## HABP2 (Factor VII-activating protease), Bos taurus

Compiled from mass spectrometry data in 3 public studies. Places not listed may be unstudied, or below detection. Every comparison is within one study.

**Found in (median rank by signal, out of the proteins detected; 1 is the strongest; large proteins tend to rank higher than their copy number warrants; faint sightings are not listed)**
blood serum; #120 of 400 (1 study)

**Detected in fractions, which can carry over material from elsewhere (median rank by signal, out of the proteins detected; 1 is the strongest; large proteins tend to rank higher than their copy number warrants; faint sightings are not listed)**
fetal bovine serum, small extracellular vesicles; #96 of 800 (1 study)
blood serum, filter-retained particles; #260 of 1100 (1 study)